# SUCLG2 – Succinate--CoA ligase, Canis lupus

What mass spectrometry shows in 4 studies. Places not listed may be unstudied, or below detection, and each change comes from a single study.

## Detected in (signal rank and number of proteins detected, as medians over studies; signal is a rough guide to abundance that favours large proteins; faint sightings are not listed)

- MDCK cells (Canis lupus familiaris with Influenza A virus)  rank 280 of 1300 (1 study)
- SI-6 cells (Canis lupus familiaris with Influenza A virus)  rank 320 of 1300 (1 study)
- endothelial colony-forming cells  rank 780 of 7200 (1 study)

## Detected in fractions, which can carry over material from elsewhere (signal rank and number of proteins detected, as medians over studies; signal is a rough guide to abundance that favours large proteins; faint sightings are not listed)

- proximal colon, mucus  rank 270 of 3200 (1 study)
- jejunum, mucus  rank 300 of 3500 (1 study)
- distal colon, mucus  rank 300 of 3600 (1 study)
- duodenum, mucus  rank 300 of 3300 (1 study)
- cecum, mucus  rank 280 of 2700 (1 study)
- ileum, mucus  rank 330 of 3100 (1 study)

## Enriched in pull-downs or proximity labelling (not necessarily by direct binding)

- claudin 10b pull-down vs GFP alone [anti-GFP pull-downs from MDCK-C7 cells expressing tagged human claudins or GFP]: 3.1x (n=4)
- claudin 12 pull-down vs GFP alone [anti-GFP pull-downs from MDCK-C7 cells expressing tagged human claudins or GFP]: 2.5x (n=4)